# Subcellular protein localization in human MRC-5 fibroblasts 96 hours after cytomegalovirus infection (1 to 319 of 1279)

MRC-5 cells, human fetal lung fibroblasts, were infected with human cytomegalovirus and collected four days later, in the late phase when viral structural proteins accumulate. Differential centrifugation split the cell contents into fractions, and proteins were assigned to organelles by matching their distributions to those of marker proteins.

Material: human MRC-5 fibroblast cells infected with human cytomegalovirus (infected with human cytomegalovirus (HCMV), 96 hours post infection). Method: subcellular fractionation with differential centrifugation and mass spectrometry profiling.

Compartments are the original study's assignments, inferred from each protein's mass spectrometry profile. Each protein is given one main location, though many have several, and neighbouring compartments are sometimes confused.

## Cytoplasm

| gene name | protein name | note |
| --- | --- | --- |
| ACTG1 | Actin, cytoplasmic 2 |  |
| ACTN1 | Alpha-actinin-1 |  |
| ACTN4 | Alpha-actinin-4 |  |
| ACTR2 | Actin-related protein 2 |  |
| ACTR3 | Actin-related protein 3 |  |
| AHCY | Adenosylhomocysteinase |  |
| AHNAK | Neuroblast differentiation-associated protein AHNAK | UniProt gives nucleus |
| ALDOA | Fructose-bisphosphate aldolase A |  |
| ANXA1 | Annexin A1 |  |
| ANXA2 | Annexin A2 | UniProt gives secreted and extracellular space |
| ANXA5 | Annexin A5 |  |
| ANXA6 | Annexin A6 |  |
| ARF1 | ADP-ribosylation factor 1 | UniProt gives Golgi and synapse |
| ARHGDIA | Rho GDP-dissociation inhibitor 1 |  |
| ARPC2 | Actin-related protein 2/3 complex subunit 2 |  |
| ARPC4 | Actin-related protein 2/3 complex subunit 4 |  |
| CAB39 | Calcium-binding protein 39 |  |
| CAND1 | Cullin-associated NEDD8-dissociated protein 1 |  |
| CAP1 | Adenylyl cyclase-associated protein 1 | UniProt gives cell membrane |
| CAPN2 | Calpain-2 catalytic subunit |  |
| CAPNS1 | Calpain small subunit 1 |  |
| CAPZA1 | F-actin-capping protein subunit alpha-1 |  |
| CCT2 | T-complex protein 1 subunit beta |  |
| CCT3 | T-complex protein 1 subunit gamma |  |
| CCT4 | T-complex protein 1 subunit delta |  |
| CCT6A | T-complex protein 1 subunit zeta |  |
| CCT7 | T-complex protein 1 subunit eta |  |
| CCT8 | T-complex protein 1 subunit theta |  |
| CD99 | CD99 antigen | UniProt gives membrane |
| CDH13 | Cadherin-13 |  |
| CDK5RAP3 | CDK5 regulatory subunit-associated protein 3 |  |
| CFL1 | Cofilin-1 |  |
| CHMP6 | Charged multivesicular body protein 6 | UniProt gives endomembrane system and endosome membrane |
| CLIC1 | Chloride intracellular channel protein 1 |  |
| CLIC4 | Chloride intracellular channel protein 4 |  |
| CNN1 | Calponin-1 |  |
| CNN2 | Calponin-2 |  |
| CNN3 | Calponin-3 |  |
| COPE | Coatomer subunit epsilon |  |
| CORO1C | Coronin-1C |  |
| COTL1 | Coactosin-like protein |  |
| CRIP2 | Cysteine-rich protein 2 |  |
| CROCC | Rootletin |  |
| CSRP1 | Cysteine and glycine-rich protein 1 | UniProt gives nucleus |
| CSRP2 | Cysteine and glycine-rich protein 2 | UniProt gives nucleus |
| CTTN | Src substrate cortactin |  |
| DBN1 | Drebrin |  |
| DDAH2 | Putative hydrolase DDAH2 |  |
| EEA1 | Early endosome antigen 1 |  |
| EEF1G | Elongation factor 1-gamma |  |
| EEF2 | Elongation factor 2 |  |
| EHD1 | EH domain-containing protein 1 | UniProt gives recycling endosome membrane and early endosome membrane |
| EHD2 | EH domain-containing protein 2 |  |
| EHD4 | EH domain-containing protein 4 | UniProt gives early endosome membrane and recycling endosome membrane |
| EIF2S2 | Eukaryotic translation initiation factor 2 subunit 2 |  |
| ELOB | Elongin-B | UniProt gives nucleus |
| ENAH | Protein enabled homolog |  |
| ENO1 | Alpha-enolase |  |
| EPB41L2 | Band 4.1-like protein 2 |  |
| ESD | S-formylglutathione hydrolase |  |
| EZR | Ezrin |  |
| FERMT2 | Fermitin family homolog 2 |  |
| FLNC | Filamin-C |  |
| GDI2 | Rab GDP dissociation inhibitor beta |  |
| GIPC1 | PDZ domain-containing protein GIPC1 |  |
| GPI | Glucose-6-phosphate isomerase |  |
| GSN | Gelsolin |  |
| HINT1 | Adenosine 5'-monophosphoramidase HINT1 |  |
| HSP90AA1 | Heat shock protein HSP 90-alpha |  |
| HSP90AB1 | Heat shock protein HSP 90-beta |  |
| HSPA4 | Heat shock 70 kDa protein 4 |  |
| ILK | Scaffold protein ILK |  |
| JAGN1 | Protein jagunal homolog 1 | UniProt gives endoplasmic reticulum |
| KPNB1 | Importin subunit beta-1 |  |
| KRAS | GTPase KRas |  |
| LASP1 | LIM and SH3 domain protein 1 |  |
| LGALS1 | Galectin-1 |  |
| LIMS1 | LIM and senescent cell antigen-like-containing domain protein 1 | UniProt gives cell junction and focal adhesion |
| LMO7 | LIM domain only protein 7 |  |
| LRRC57 | Leucine-rich repeat-containing protein 57 | UniProt gives membrane |
| MAP4 | Microtubule-associated protein 4 |  |
| MARCKS | Myristoylated alanine-rich C-kinase substrate |  |
| MSN | Moesin |  |
| MT1X | Metallothionein-1X |  |
| MX1 | Interferon-induced GTP-binding protein Mx1 |  |
| NIBAN2 | Protein Niban 2 |  |
| NRAS | GTPase NRas | UniProt gives cell membrane and Golgi |
| NSF | Vesicle-fusing ATPase |  |
| NUDC | Nuclear migration protein nudC |  |
| NUMB | Protein numb homolog | UniProt gives cell membrane and endosome membrane |
| OSBPL3 | Oxysterol-binding protein-related protein 3 |  |
| PALM2AKAP2 | PALM2-AKAP2 fusion protein | UniProt gives apical cell membrane |
| PDLIM1 | PDZ and LIM domain protein 1 |  |
| PFN1 | Profilin-1 |  |
| PGAM1 | Phosphoglycerate mutase 1 |  |
| PGK1 | Phosphoglycerate kinase 1 |  |
| PLIN3 | Perilipin-3 |  |
| PLS3 | Plastin-3 |  |
| PPA1 | Inorganic pyrophosphatase |  |
| PPP1CB | Serine/threonine-protein phosphatase PP1-beta catalytic subunit |  |
| PPP1R12A | Protein phosphatase 1 regulatory subunit 12A |  |
| PPP1R18 | Phostensin |  |
| PPP3CB | Serine/threonine-protein phosphatase 2B catalytic subunit beta isoform |  |
| PRDX1 | Peroxiredoxin-1 |  |
| PRDX2 | Peroxiredoxin-2 |  |
| PRDX6 | Peroxiredoxin-6 |  |
| PRKACA | cAMP-dependent protein kinase catalytic subunit alpha |  |
| PSMA4 | Proteasome subunit alpha type-4 |  |
| PSMA5 | Proteasome subunit alpha type-5 |  |
| PSMA7 | Proteasome subunit alpha type-7 |  |
| PSMB7 | Proteasome subunit beta type-7 |  |
| PSMD2 | 26S proteasome non-ATPase regulatory subunit 2 |  |
| PSME2 | Proteasome activator complex subunit 2 |  |
| RAB13 | Ras-related protein Rab-13 |  |
| RAB1A | Ras-related protein Rab-1A |  |
| RAP1A | Ras-related protein Rap-1A |  |
| RDX | Radixin |  |
| RHOA | Transforming protein RhoA |  |
| RHOG | Rho-related GTP-binding protein RhoG | UniProt gives cell membrane |
| RPL19 | Large ribosomal subunit protein eL19 |  |
| RPL23A | Large ribosomal subunit protein uL23 |  |
| RPS28 | Small ribosomal subunit protein eS28 |  |
| RRBP1 | Ribosome-binding protein 1 | UniProt gives endoplasmic reticulum |
| S100A10 | Protein S100-A10 |  |
| S100A11 | Protein S100-A11 |  |
| S100A6 | Protein S100-A6 |  |
| SCFD1 | Sec1 family domain-containing protein 1 |  |
| SEC22B | Vesicle-trafficking protein SEC22b | UniProt gives endoplasmic reticulum and Golgi |
| SELENOK | Selenoprotein K | UniProt gives endoplasmic reticulum and cell membrane |
| SEPTIN9 | Septin-9 |  |
| SFN | 14-3-3 protein sigma |  |
| SFT2D2 | Vesicle transport protein SFT2B | UniProt gives membrane |
| SH3BGRL3 | SH3 domain-binding glutamic acid-rich-like protein 3 |  |
| SND1 | Staphylococcal nuclease domain-containing protein 1 |  |
| ST13 | Hsc70-interacting protein |  |
| TAGLN | Transgelin |  |
| TAGLN2 | Transgelin-2 |  |
| TBC1D10A | TBC1 domain family member 10A | UniProt gives cell projection and microvillus |
| TBCB | Tubulin-folding cofactor B |  |
| TCP1 | T-complex protein 1 subunit alpha |  |
| TJP1 | Tight junction protein 1 | UniProt gives cell membrane and cell junction |
| TLN1 | Talin-1 |  |
| TNKS1BP1 | 182 kDa tankyrase-1-binding protein |  |
| TP53I11 | Tumor protein p53-inducible protein 11 | UniProt gives membrane |
| TPI1 | Triosephosphate isomerase |  |
| TPM3 | Tropomyosin alpha-3 chain |  |
| TRAM1 | Translocating chain-associated membrane protein 1 | UniProt gives endoplasmic reticulum |
| TRIOBP | TRIO and F-actin-binding protein |  |
| TWF1 | Twinfilin-1 |  |
| TXNL1 | Thioredoxin-like protein 1 |  |
| UCHL1 | Ubiquitin carboxyl-terminal hydrolase isozyme L1 |  |
| UFL1 | E3 UFM1-protein ligase 1 |  |
| USP14 | Ubiquitin carboxyl-terminal hydrolase 14 |  |
| USP5 | Ubiquitin carboxyl-terminal hydrolase 5 |  |
| VAMP3 | Vesicle-associated membrane protein 3 | UniProt gives early endosome membrane and recycling endosome membrane |
| VAPB | Vesicle-associated membrane protein-associated protein B/C | UniProt gives endoplasmic reticulum |
| VASP | Vasodilator-stimulated phosphoprotein |  |
| WDR1 | WD repeat-containing protein 1 |  |
| YWHAB | 14-3-3 protein beta/alpha |  |
| YWHAE | 14-3-3 protein epsilon |  |
| YWHAG | 14-3-3 protein gamma |  |
| YWHAH | 14-3-3 protein eta |  |
| YWHAQ | 14-3-3 protein theta |  |
| YWHAZ | 14-3-3 protein zeta/delta |  |
| ZDHHC5 | Palmitoyltransferase ZDHHC5 | UniProt gives cell membrane and synapse |
| ZYX | Zyxin |  |

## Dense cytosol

| symbol | name | note |
| --- | --- | --- |
| ACLY | ATP-citrate synthase |  |
| ACO1 | Cytoplasmic aconitate hydratase |  |
| ADH5 | Alcohol dehydrogenase class-3 |  |
| AHCYL1 | S-adenosylhomocysteine hydrolase-like protein 1 |  |
| ANXA11 | Annexin A11 |  |
| ANXA4 | Annexin A4 | UniProt gives zymogen granule membrane |
| ANXA7 | Annexin A7 |  |
| APRT | Adenine phosphoribosyltransferase |  |
| ARF4 | ADP-ribosylation factor 4 | UniProt gives Golgi and membrane |
| ARHGAP1 | Rho GTPase-activating protein 1 |  |
| ARL1 | ADP-ribosylation factor-like protein 1 | UniProt gives Golgi and membrane |
| CEMIP | Cell migration-inducing and hyaluronan-binding protein |  |
| COPA | Coatomer subunit alpha |  |
| COPB1 | Coatomer subunit beta |  |
| COPB2 | Coatomer subunit beta' |  |
| CSNK2A1 | Casein kinase II subunit alpha | UniProt gives nucleus |
| CSNK2B | Casein kinase II subunit beta | UniProt gives nucleus |
| DARS1 | Aspartate--tRNA ligase, cytoplasmic |  |
| DNAJB2 | DnaJ homolog subfamily B member 2 |  |
| DNM2 | Dynamin-2 |  |
| DPYSL2 | Dihydropyrimidinase-related protein 2 |  |
| EEF1A1 | Elongation factor 1-alpha 1 |  |
| EFHD2 | EF-hand domain-containing protein D2 | UniProt gives membrane raft |
| EIF3B | Eukaryotic translation initiation factor 3 subunit B |  |
| EIF4G1 | Eukaryotic translation initiation factor 4 gamma 1 |  |
| EMD | Emerin | UniProt gives nucleus |
| FASN | Fatty acid synthase |  |
| FHL2 | Four and a half LIM domains protein 2 |  |
| GET3 | ATPase GET3 |  |
| GSTP1 | Glutathione S-transferase P |  |
| HDLBP | Vigilin |  |
| HK1 | Hexokinase-1 |  |
| HNRNPD | Heterogeneous nuclear ribonucleoprotein D0 |  |
| HSPB1 | Heat shock protein beta-1 |  |
| HSPH1 | Heat shock protein 105 kDa |  |
| HTRA1 | Serine protease HTRA1 |  |
| IFIT1 | Antiviral innate immune response effector IFIT1 |  |
| IFIT2 | Interferon-induced protein with tetratricopeptide repeats 2 |  |
| IMPDH2 | Inosine-5'-monophosphate dehydrogenase 2 |  |
| MAP2K2 | Dual specificity mitogen-activated protein kinase kinase 2 |  |
| MFSD10 | Major facilitator superfamily domain-containing protein 10 | UniProt gives nucleus and cell membrane |
| MGST1 | Microsomal glutathione S-transferase 1 | UniProt gives endoplasmic reticulum and mitochondrion |
| MYLK | Myosin light chain kinase, smooth muscle |  |
| NAA15 | N-alpha-acetyltransferase 15, NatA auxiliary subunit |  |
| NARS1 | Asparagine--tRNA ligase, cytoplasmic |  |
| NME2 | Nucleoside diphosphate kinase B |  |
| NPM1 | Nucleophosmin |  |
| OTUB1 | Ubiquitin thioesterase OTUB1 |  |
| PALLD | Palladin |  |
| PDLIM4 | PDZ and LIM domain protein 4 |  |
| PDLIM5 | PDZ and LIM domain protein 5 |  |
| PDLIM7 | PDZ and LIM domain protein 7 |  |
| PEF1 | Peflin |  |
| PFKL | ATP-dependent 6-phosphofructokinase, liver type |  |
| PFKP | ATP-dependent 6-phosphofructokinase, platelet type |  |
| PGM3 | Phosphoacetylglucosamine mutase |  |
| PKM | Pyruvate kinase PKM |  |
| PLAT | Tissue-type plasminogen activator | UniProt gives secreted and extracellular space |
| PSMC2 | 26S proteasome regulatory subunit 7 |  |
| PSMC3 | 26S proteasome regulatory subunit 6A |  |
| PSMC4 | 26S proteasome regulatory subunit 6B |  |
| PSMD12 | 26S proteasome non-ATPase regulatory subunit 12 |  |
| PSMD13 | 26S proteasome non-ATPase regulatory subunit 13 |  |
| PTGS2 | Prostaglandin G/H synthase 2 | UniProt gives microsome membrane and endoplasmic reticulum |
| PYGB | Glycogen phosphorylase, brain form |  |
| RAB11FIP1 | Rab11 family-interacting protein 1 |  |
| RACK1 | Small ribosomal subunit protein RACK1 |  |
| RHEB | GTP-binding protein Rheb |  |
| RNH1 | Ribonuclease inhibitor |  |
| RPL13 | Large ribosomal subunit protein eL13 |  |
| RPL21 | Large ribosomal subunit protein eL21 |  |
| RPL23 | Large ribosomal subunit protein uL14 |  |
| RPL28 | Large ribosomal subunit protein eL28 |  |
| RPL35 | Large ribosomal subunit protein uL29 |  |
| RPS11 | Small ribosomal subunit protein uS17 |  |
| RPS12 | Small ribosomal subunit protein eS12 |  |
| RPS2 | Small ribosomal subunit protein uS5 |  |
| RPS20 | Small ribosomal subunit protein uS10 |  |
| RPS24 | Small ribosomal subunit protein eS24 |  |
| RPS6 | Small ribosomal subunit protein eS6 |  |
| RPS7 | Small ribosomal subunit protein eS7 |  |
| RPS8 | Small ribosomal subunit protein eS8 |  |
| RPSA | Small ribosomal subunit protein uS2 |  |
| RUVBL1 | RuvB-like 1 |  |
| SCRN1 | Secernin-1 |  |
| SEC23A | Protein transport protein Sec23A |  |
| SRI | Sorcin |  |
| SRP68 | Signal recognition particle subunit SRP68 |  |
| STAT1 | Signal transducer and activator of transcription 1-alpha/beta |  |
| SUN1 | SUN domain-containing protein 1 | UniProt gives nucleus |
| SUN2 | SUN domain-containing protein 2 | UniProt gives nucleus and endosome membrane |
| TGFB1I1 | Transforming growth factor beta-1-induced transcript 1 protein |  |
| TGM2 | Protein-glutamine gamma-glutamyltransferase 2 |  |
| TNS3 | Tensin-3 | UniProt gives cell junction and focal adhesion |
| TOR1AIP1 | Torsin-1A-interacting protein 1 | UniProt gives nucleus |
| TUBB | Tubulin beta chain |  |
| TUBB4B | Tubulin beta-4B chain |  |
| TUBB6 | Tubulin beta-6 chain |  |
| UBA1 | Ubiquitin-like modifier-activating enzyme 1 |  |
| UBE2D3 | Ubiquitin-conjugating enzyme E2 D3 | UniProt gives cell membrane and endosome membrane |
| VARS1 | Valine--tRNA ligase |  |
| VPS35 | Vacuolar protein sorting-associated protein 35 |  |
| WNT5A | Protein Wnt-5a | UniProt gives secreted and extracellular space |
| XPO1 | Exportin-1 |  |
| YARS1 | Tyrosine--tRNA ligase, cytoplasmic |  |

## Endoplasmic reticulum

| gene | protein name | note |
| --- | --- | --- |
| ABHD12 | Lysophosphatidylserine lipase ABHD12 |  |
| ABHD16A | Phosphatidylserine lipase ABHD16A |  |
| ADAM10 | Disintegrin and metalloproteinase domain-containing protein 10 | UniProt gives cell membrane and Golgi |
| ADAM9 | Disintegrin and metalloproteinase domain-containing protein 9 | UniProt gives cell membrane and secreted |
| ADPGK | ADP-dependent glucokinase | UniProt gives secreted |
| AGPAT3 | 1-acyl-sn-glycerol-3-phosphate acyltransferase gamma |  |
| ALDH3A2 | Aldehyde dehydrogenase family 3 member A2 |  |
| ALG1 | Chitobiosyldiphosphodolichol beta-mannosyltransferase |  |
| ALG2 | Alpha-1,3/1,6-mannosyltransferase ALG2 |  |
| ANGPTL2 | Angiopoietin-related protein 2 | UniProt gives secreted |
| ANO10 | Anoctamin-10 | UniProt gives cell membrane |
| AP1M1 | AP-1 complex subunit mu-1 | UniProt gives Golgi and cytoplasmic vesicle |
| APH1A | Gamma-secretase subunit APH-1A |  |
| APMAP | Adipocyte plasma membrane-associated protein |  |
| APOE | Apolipoprotein E | UniProt gives secreted and extracellular space |
| ASPH | Aspartyl/asparaginyl beta-hydroxylase |  |
| ATL3 | Atlastin-3 |  |
| ATP13A1 | Endoplasmic reticulum transmembrane helix translocase |  |
| ATP6AP2 | Renin receptor |  |
| ATP6V0A2 | V-type proton ATPase 116 kDa subunit a 2 | UniProt gives cell membrane and endosome membrane |
| ATP6V1F | V-type proton ATPase subunit F | UniProt gives cytoplasmic vesicle and secretory vesicle |
| AUP1 | Lipid droplet-regulating VLDL assembly factor AUP1 |  |
| B3GALT6 | Beta-1,3-galactosyltransferase 6 | UniProt gives Golgi |
| CALR | Calreticulin |  |
| CANX | Calnexin |  |
| CCPG1 | Cell cycle progression protein 1 | UniProt gives cytoplasmic granule membrane |
| CDIPT | CDP-diacylglycerol--inositol 3-phosphatidyltransferase |  |
| CES2 | Cocaine esterase |  |
| CHID1 | Chitinase domain-containing protein 1 | UniProt gives secreted and lysosome |
| CHPF2 | Chondroitin sulfate glucuronyltransferase | UniProt gives Golgi |
| CISD2 | CDGSH iron-sulfur domain-containing protein 2 |  |
| CLCC1 | Chloride channel CLIC-like protein 1 |  |
| CLPTM1L | Lipid scramblase CLPTM1L |  |
| CNPY2 | Protein canopy homolog 2 |  |
| CNPY3 | Protein canopy homolog 3 |  |
| CNPY4 | Protein canopy homolog 4 | UniProt gives secreted |
| COL12A1 | Collagen alpha-1(XII) chain | UniProt gives secreted and extracellular space |
| COL1A1 | Collagen alpha-1(I) chain | UniProt gives secreted and extracellular space |
| COL1A2 | Collagen alpha-2(I) chain | UniProt gives secreted and extracellular space |
| COL4A2 | Collagen alpha-2(IV) chain | UniProt gives secreted and extracellular space |
| COL6A1 | Collagen alpha-1(VI) chain | UniProt gives secreted and extracellular space |
| COL6A2 | Collagen alpha-2(VI) chain | UniProt gives secreted and extracellular space |
| COL6A3 | Collagen alpha-3(VI) chain | UniProt gives secreted and extracellular space |
| COLGALT1 | Procollagen galactosyltransferase 1 |  |
| CRELD1 | Protein disulfide isomerase CRELD1 |  |
| CRELD2 | Protein disulfide isomerase CRELD2 |  |
| CRTAP | Cartilage-associated protein | UniProt gives secreted and extracellular space |
| CST3 | Cystatin-C | UniProt gives secreted |

Lysosomal hydrolases such as beta-glucuronidase, arylsulfatase B and cathepsin B cluster together, and peroxisomal biogenesis factors PEX3 and PEX13 group with the ether-lipid enzymes GNPAT and AGPS. Interferon-pathway proteins STAT1 and the kinase EIF2AK2 (PKR) are among the proteins placed. The ER class contains MICA, a stress ligand whose surface display cytomegalovirus is known to block.